== Proteome of formalin-fixed, paraffin-embedded human heart myocardium (rows 1–282 of 2828) ==

Myocardium from human hearts was formalin-fixed and paraffin-embedded, as is routine in pathology archives, and sections were later lysed, decrosslinked by heating, digested and measured by single-shot data-independent acquisition. Formalin crosslinks proteins, so this material tests how well archived tissue keeps its proteome compared with freshly frozen tissue.

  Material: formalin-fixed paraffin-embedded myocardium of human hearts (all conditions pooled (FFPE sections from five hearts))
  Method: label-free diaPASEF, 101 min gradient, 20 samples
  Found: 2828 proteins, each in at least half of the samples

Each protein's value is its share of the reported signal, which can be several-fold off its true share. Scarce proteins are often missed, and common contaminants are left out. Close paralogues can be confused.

symbol,name,abundance (%)
MYH7,Myosin-7,2.4
ALB,Albumin,1.7
HBA1,Hemoglobin subunit alpha,1.7
TPM1,Tropomyosin alpha-1 chain,1.6
DES,Desmin,1.6
MYL3,Myosin light chain 3,1.3
ACTA1,"Actin, alpha skeletal muscle",1.3
HBB,Hemoglobin subunit beta,1.3
SLC25A4,ADP/ATP translocase 1,1.2
ACTN2,Alpha-actinin-2,1.1
ATP5F1A,"ATP synthase F(1) complex subunit alpha, mitochondrial",1.1
CKM,Creatine kinase M-type,1.1
H2BC1,Histone H2B type 1-A,1.1
MT-CO2,Cytochrome c oxidase subunit 2,1
H4C1,Histone H4,0.91
FABP3,"Fatty acid-binding protein, heart",0.88
ATP5F1B,"ATP synthase F(1) complex subunit beta, mitochondrial",0.88
CRYAB,Alpha-crystallin B chain,0.86
CKMT2,"Creatine kinase S-type, mitochondrial",0.75
ACTB/ACTG1,"Actin, cytoplasmic 1",0.69
TNNC1,"Troponin C, slow skeletal and cardiac muscles",0.68
MYL2,"Myosin regulatory light chain 2, ventricular/cardiac muscle isoform",0.68
MB,Myoglobin,0.67
COX5A,"Cytochrome c oxidase subunit 5A, mitochondrial",0.6
MYBPC3,"Myosin-binding protein C, cardiac-type",0.59
UQCRC1,"Cytochrome b-c1 complex subunit 1, mitochondrial",0.59
MDH1,"Malate dehydrogenase, cytoplasmic",0.57
TNNT2,"Troponin T, cardiac muscle",0.57
HBD,Hemoglobin subunit delta,0.51
CSRP3,Cysteine and glycine-rich protein 3,0.51
HADHB,"Trifunctional enzyme subunit beta, mitochondrial",0.49
ALDOA,Fructose-bisphosphate aldolase A,0.49
GOT2,"Aspartate aminotransferase, mitochondrial",0.45
ACADVL,"Very long-chain specific acyl-CoA dehydrogenase, mitochondrial",0.45
FHL2,Four and a half LIM domains protein 2,0.43
H2AC21,Histone H2A type 2-B,0.42
VIM,Vimentin,0.42
PRDX2,Peroxiredoxin-2,0.42
CYCS,Cytochrome c,0.41
RPS27A,Ubiquitin-ribosomal protein eS31 fusion protein,0.41
FLNC,Filamin-C,0.4
IGHG1,Immunoglobulin heavy constant gamma 1,0.4
COX5B,"Cytochrome c oxidase subunit 5B, mitochondrial",0.39
LDHB,L-lactate dehydrogenase B chain,0.39
HSPB1,Heat shock protein beta-1,0.39
IDH2,"Isocitrate dehydrogenase [NADP], mitochondrial",0.39
TNNI3,"Troponin I, cardiac muscle",0.37
UQCRC2,"Cytochrome b-c1 complex subunit 2, mitochondrial",0.37
ACTG2,"Actin, gamma-enteric smooth muscle",0.36
MDH2,"Malate dehydrogenase, mitochondrial",0.35
SOD1,Superoxide dismutase [Cu-Zn],0.35
UQCRB,Cytochrome b-c1 complex subunit 7,0.34
COX4I1,"Cytochrome c oxidase subunit 4 isoform 1, mitochondrial",0.33
GAPDH,Glyceraldehyde-3-phosphate dehydrogenase,0.32
NIPSNAP2,Protein NipSnap homolog 2,0.31
VDAC2,Non-selective voltage-gated ion channel VDAC2,0.3
ACO2,"Aconitate hydratase, mitochondrial",0.29
PRDX3,"Thioredoxin-dependent peroxide reductase, mitochondrial",0.29
TTN,Titin,0.29
TPI1,Triosephosphate isomerase,0.29
LGALS1,Galectin-1,0.29
COX6C,Cytochrome c oxidase subunit 6C,0.29
TPM2,Tropomyosin beta chain,0.29
GOT1,"Aspartate aminotransferase, cytoplasmic",0.28
NNT,"NAD(P) transhydrogenase, mitochondrial",0.28
ATP5PO,"ATP synthase peripheral stalk subunit OSCP, mitochondrial",0.28
ACAT1,"Acetyl-CoA acetyltransferase, mitochondrial",0.27
NDUFS2,"NADH dehydrogenase [ubiquinone] iron-sulfur protein 2, mitochondrial",0.27
HSPA8,Heat shock cognate 71 kDa protein,0.27
H1-4,Histone H1.4,0.26
IMMT,MICOS complex subunit MIC60,0.26
DECR1,"2,4-dienoyl-CoA reductase [(3E)-enoyl-CoA-producing], mitochondrial",0.25
LMNA,Prelamin-A/C,0.24
CTSD,Cathepsin D,0.24
PFKM,"ATP-dependent 6-phosphofructokinase, muscle type",0.24
ATP5PD,"ATP synthase peripheral stalk subunit d, mitochondrial",0.24
ATP5PB,"ATP synthase peripheral stalk subunit b, mitochondrial",0.23
COL6A3,Collagen alpha-3(VI) chain,0.23
OGDH,2-oxoglutarate dehydrogenase complex component E1,0.23
MYH13,Myosin-13,0.23
DLD,"Dihydrolipoyl dehydrogenase, mitochondrial",0.23
PEBP1,Phosphatidylethanolamine-binding protein 1,0.23
ABCB6,ATP-binding cassette sub-family B member 6,0.22
APCS,Serum amyloid P-component,0.22
CASQ2,Calsequestrin-2,0.22
FBN1,Fibrillin-1,0.22
HSPD1,"60 kDa heat shock protein, mitochondrial",0.21
TUFM,"Elongation factor Tu, mitochondrial",0.21
PRDX1,Peroxiredoxin-1,0.21
H3-3A,Histone H3.3,0.2
PDHA1,"Pyruvate dehydrogenase E1 component subunit alpha, somatic form, mitochondrial",0.2
POTEJ,POTE ankyrin domain family member J,0.2
PKM,Pyruvate kinase PKM,0.2
MYH6,Myosin-6,0.2
ECH1,"Delta(3,5)-Delta(2,4)-dienoyl-CoA isomerase, mitochondrial",0.2
HADHA,"Trifunctional enzyme subunit alpha, mitochondrial",0.19
CS,"Citrate synthase, mitochondrial",0.19
YWHAE,14-3-3 protein epsilon,0.19
ATP5F1C,"ATP synthase F(1) complex subunit gamma, mitochondrial",0.19
ENO1,Alpha-enolase,0.19
UQCRFS1,"Cytochrome b-c1 complex subunit Rieske, mitochondrial",0.19
SLC25A3,Solute carrier family 25 member 3,0.19
SOD2,"Superoxide dismutase [Mn], mitochondrial",0.19
ATP2A2,Sarcoplasmic/endoplasmic reticulum calcium ATPase 2,0.19
MYOM2,Myomesin-2,0.19
NDUFS1,"NADH-ubiquinone oxidoreductase 75 kDa subunit, mitochondrial",0.19
ACAA2,"3-ketoacyl-CoA thiolase, mitochondrial",0.19
ACADM,"Medium-chain specific acyl-CoA dehydrogenase, mitochondrial",0.18
IGKC,Immunoglobulin kappa constant,0.18
VDAC1,Non-selective voltage-gated ion channel VDAC1,0.18
DLST,"Dihydrolipoyllysine-residue succinyltransferase component of 2-oxoglutarate dehydrogenase complex, mitochondrial",0.18
MYOM1,Myomesin-1,0.18
TUBB4A,Tubulin beta-4A chain,0.18
HSPE1,"10 kDa heat shock protein, mitochondrial",0.18
YWHAG,14-3-3 protein gamma,0.17
PRDX6,Peroxiredoxin-6,0.17
ATP5F1E,"ATP synthase F(1) complex subunit epsilon, mitochondrial",0.17
AIFM1,"Apoptosis-inducing factor 1, mitochondrial",0.17
COL6A2,Collagen alpha-2(VI) chain,0.17
DLAT,"Dihydrolipoyllysine-residue acetyltransferase component of pyruvate dehydrogenase complex, mitochondrial",0.17
ANXA6,Annexin A6,0.17
HSPB6,Heat shock protein beta-6,0.16
IGHA1,Immunoglobulin heavy constant alpha 1,0.16
SERPINA1,Alpha-1-antitrypsin,0.16
FGG,Fibrinogen gamma chain,0.16
S100A6,Protein S100-A6,0.16
MYL4,Myosin light chain 4,0.16
PGK1,Phosphoglycerate kinase 1,0.16
FHL1,Four and a half LIM domains protein 1,0.16
NDUFS3,"NADH dehydrogenase [ubiquinone] iron-sulfur protein 3, mitochondrial",0.16
FGB,Fibrinogen beta chain,0.16
ALDH2,"Aldehyde dehydrogenase, mitochondrial",0.16
ANXA2,Annexin A2,0.16
ATP5ME,"ATP synthase F(0) complex subunit e, mitochondrial",0.16
CTSB,Cathepsin B,0.16
ATP5F1D,"ATP synthase F(1) complex subunit delta, mitochondrial",0.15
GPI,Glucose-6-phosphate isomerase,0.15
CYC1,"Cytochrome c1, heme protein, mitochondrial",0.15
LDHA,L-lactate dehydrogenase A chain,0.15
AK3,"GTP:AMP phosphotransferase AK3, mitochondrial",0.15
COL6A1,Collagen alpha-1(VI) chain,0.15
TUBB4B,Tubulin beta-4B chain,0.15
NDUFB10,NADH dehydrogenase [ubiquinone] 1 beta subcomplex subunit 10,0.15
HADH,"Hydroxyacyl-coenzyme A dehydrogenase, mitochondrial",0.15
GSN,Gelsolin,0.15
PHB2,Prohibitin-2,0.15
IGLC3,Immunoglobulin lambda constant 3,0.14
ANXA5,Annexin A5,0.14
HSPA5,Endoplasmic reticulum chaperone BiP,0.14
MYOM3,Myomesin-3,0.14
HK1,Hexokinase-1,0.14
HSPB7,Heat shock protein beta-7,0.13
SDHA,"Succinate dehydrogenase [ubiquinone] flavoprotein subunit, mitochondrial",0.13
H2BC12L,Histone H2B type F-S,0.13
COX6B1,Cytochrome c oxidase subunit 6B1,0.13
NDUFA6,NADH dehydrogenase [ubiquinone] 1 alpha subcomplex subunit 6,0.13
MAOB,Amine oxidase [flavin-containing] B,0.13
PYGB,"Glycogen phosphorylase, brain form",0.13
NDUFB4,NADH dehydrogenase [ubiquinone] 1 beta subcomplex subunit 4,0.13
SORBS2,Sorbin and SH3 domain-containing protein 2,0.13
SERPINA3,Alpha-1-antichymotrypsin,0.13
TRAP1,"Heat shock protein 75 kDa, mitochondrial",0.13
CA1,Carbonic anhydrase 1,0.13
ENO3,Beta-enolase,0.13
NDUFV2,"NADH dehydrogenase [ubiquinone] flavoprotein 2, mitochondrial",0.12
FABP4,"Fatty acid-binding protein, adipocyte",0.12
PPIA,Peptidyl-prolyl cis-trans isomerase A,0.12
PDHB,"Pyruvate dehydrogenase E1 component subunit beta, mitochondrial",0.12
SDHB,"Succinate dehydrogenase [ubiquinone] iron-sulfur subunit, mitochondrial",0.12
S100A1,Protein S100-A1,0.12
HSPG2,Basement membrane-specific heparan sulfate proteoglycan core protein,0.12
ETFB,Electron transfer flavoprotein subunit beta,0.12
PSAP,Prosaposin,0.12
VCL,Vinculin,0.12
PHB1,Prohibitin 1,0.12
CKB,Creatine kinase B-type,0.12
HSP90AA1,Heat shock protein HSP 90-alpha,0.12
FH,"Fumarate hydratase, mitochondrial",0.12
EEF1A2,Elongation factor 1-alpha 2,0.12
TGM2,Protein-glutamine gamma-glutamyltransferase 2,0.12
COL1A1,Collagen alpha-1(I) chain,0.11
TF,Serotransferrin,0.11
TUBA4A,Tubulin alpha-4A chain,0.11
TUBB,Tubulin beta chain,0.11
FLNA,Filamin-A,0.11
AKR1B1,Aldo-keto reductase family 1 member B1,0.11
ETFDH,"Electron transfer flavoprotein-ubiquinone oxidoreductase, mitochondrial",0.11
IGHG2,Immunoglobulin heavy constant gamma 2,0.11
LDB3,LIM domain-binding protein 3,0.11
LAMC1,Laminin subunit gamma-1,0.11
MGST3,"Glutathione S-transferase 3, mitochondrial",0.11
FTH1,Ferritin heavy chain,0.11
TXN,Thioredoxin,0.1
SUCLG1,"Succinate--CoA ligase [ADP/GDP-forming] subunit alpha, mitochondrial",0.1
MYL6,Myosin light polypeptide 6,0.1
ORM1,Alpha-1-acid glycoprotein 1,0.1
NID1,Nidogen-1,0.1
DSP,Desmoplakin,0.1
MYOZ2,Myozenin-2,0.099
PDHX,"Pyruvate dehydrogenase protein X component, mitochondrial",0.099
PKP2,Plakophilin-2,0.099
COX7A2,"Cytochrome c oxidase subunit 7A2, mitochondrial",0.098
H3-7,Histone H3-7,0.097
HSPA6,Heat shock 70 kDa protein 6,0.097
UQCRQ,Cytochrome b-c1 complex subunit 8,0.096
PARK7,Parkinson disease protein 7,0.096
ATP5MF,"ATP synthase F(0) complex subunit f, mitochondrial",0.096
HSPA9,"Stress-70 protein, mitochondrial",0.095
H2BC26,Histone H2B type 3-B,0.094
TUBA1C,Tubulin alpha-1C chain,0.094
ASAH1,Acid ceramidase,0.093
LAMB2,Laminin subunit beta-2,0.093
SRL,Sarcalumenin,0.092
COL4A2,Collagen alpha-2(IV) chain,0.092
PGM5,Phosphoglucomutase-like protein 5,0.091
PRDX5,"Peroxiredoxin-5, mitochondrial",0.091
CALM1/CALM2/CALM3,Calmodulin-1,0.09
NDUFA4,Cytochrome c oxidase subunit NDUFA4,0.09
HSP90B1,Endoplasmin,0.089
ATP5PF,"ATP synthase peripheral stalk subunit F6, mitochondrial",0.088
MT-CYB,Cytochrome b,0.088
VCP,Transitional endoplasmic reticulum ATPase,0.088
ACOT2,"Acyl-coenzyme A thioesterase 2, mitochondrial",0.086
C3,Complement C3,0.085
NDUFV1,"NADH dehydrogenase [ubiquinone] flavoprotein 1, mitochondrial",0.085
H2AC11/H2AC12/H2AC14/…,Histone H2A type 1,0.085
CHCHD3,MICOS complex subunit MIC19,0.084
H2BC21,Histone H2B type 2-E,0.084
NID2,Nidogen-2,0.083
S100A9,Protein S100-A9,0.083
SLC25A12,"Electrogenic aspartate/glutamate antiporter SLC25A12, mitochondrial",0.083
RPL15,Large ribosomal subunit protein eL15,0.082
AK1,Adenylate kinase isoenzyme 1,0.082
PLEC,Plectin,0.082
CAV1,Caveolin-1,0.082
UQCR10,Cytochrome b-c1 complex subunit 9,0.082
CAT,Catalase,0.082
SLC27A1,Long-chain fatty acid transport protein 1,0.079
YWHAZ,14-3-3 protein zeta/delta,0.079
APOA1,Apolipoprotein A-I,0.078
ECI1,"Enoyl-CoA delta isomerase 1, mitochondrial",0.078
VDAC3,Non-selective voltage-gated ion channel VDAC3,0.078
PDLIM5,PDZ and LIM domain protein 5,0.077
HRC,Sarcoplasmic reticulum histidine-rich calcium-binding protein,0.077
NDUFA2,NADH dehydrogenase [ubiquinone] 1 alpha subcomplex subunit 2,0.076
AMBP,Protein AMBP,0.076
TGFBI,Transforming growth factor-beta-induced protein ig-h3,0.075
NDUFA13,NADH dehydrogenase [ubiquinone] 1 alpha subcomplex subunit 13,0.075
GSTO1,Glutathione S-transferase omega-1,0.074
PCMT1,Protein-L-isoaspartate(D-aspartate) O-methyltransferase,0.073
PGAM2,Phosphoglycerate mutase 2,0.073
CD36,Platelet glycoprotein 4,0.073
ANXA11,Annexin A11,0.073
CYB5R3,NADH-cytochrome b5 reductase 3,0.072
SUCLA2,"Succinate--CoA ligase [ADP-forming] subunit beta, mitochondrial",0.071
RPS4X,"Small ribosomal subunit protein eS4, X isoform",0.071
EHD2,EH domain-containing protein 2,0.07
HSPA1A/HSPA1B,Heat shock 70 kDa protein 1A,0.07
CAVIN1,Caveolae-associated protein 1,0.069
ALDOC,Fructose-bisphosphate aldolase C,0.069
SLC4A1,Band 3 anion transport protein,0.069
NDUFB6,NADH dehydrogenase [ubiquinone] 1 beta subcomplex subunit 6,0.069
FABP5,Fatty acid-binding protein 5,0.068
PDLIM1,PDZ and LIM domain protein 1,0.068
ACTN4,Alpha-actinin-4,0.068
NEBL,Nebulette,0.068
COX7A1,"Cytochrome c oxidase subunit 7A1, mitochondrial",0.068
CDH2,Cadherin-2,0.067
NDUFA5,NADH dehydrogenase [ubiquinone] 1 alpha subcomplex subunit 5,0.067
GATD3,"Glutamine amidotransferase-like class 1 domain-containing protein 3, mitochondrial",0.067
OGN,Mimecan,0.066
CISD1,CDGSH iron-sulfur domain-containing protein 1,0.066
ECHS1,"Enoyl-CoA hydratase, mitochondrial",0.066
EIF4A2,Eukaryotic initiation factor 4A-II,0.066
HIBADH,"3-hydroxyisobutyrate dehydrogenase, mitochondrial",0.065
DCN,Decorin,0.065
ATP5MG,"ATP synthase F(0) complex subunit g, mitochondrial",0.064
DCXR,L-xylulose reductase,0.064
NDUFS8,"NADH dehydrogenase [ubiquinone] iron-sulfur protein 8, mitochondrial",0.063
TCAP,Telethonin,0.063
FGA,Fibrinogen alpha chain,0.063
PGM1,Phosphoglucomutase-1,0.061

The most abundant proteins are the contractile machinery of cardiomyocytes (beta-myosin heavy chain MYH7, tropomyosin, desmin, ventricular myosin light chains, alpha-actinin-2, cardiac troponins) together with oxidative energy metabolism, including ATP synthase, the ADP/ATP translocase, creatine kinases and heart fatty acid-binding protein. Haemoglobins, albumin and immunoglobulin rank high because the tissue retains blood and interstitial fluid. The 20 replicates are repeated sections from five hearts, not 20 separate individuals.